**PBANKA_0903600 (dynamin-like protein, putative) in Plasmodium berghei**

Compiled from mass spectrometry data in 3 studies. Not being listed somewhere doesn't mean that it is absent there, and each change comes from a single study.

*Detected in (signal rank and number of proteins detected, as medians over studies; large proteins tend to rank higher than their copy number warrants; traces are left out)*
  zygotes	rank 310 of 1200 (1 study)
  schizonts	rank 950 of 1800 (1 study)
  salivary gland (Anopheles gambiae with Plasmodium berghei)	rank 1900 of 3000 (1 study)

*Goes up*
  Plasmodium berghei infection vs uninfected [salivary glands of adult female Anopheles gambiae mosquitoes]: quantified only in P. berghei infected (n=3)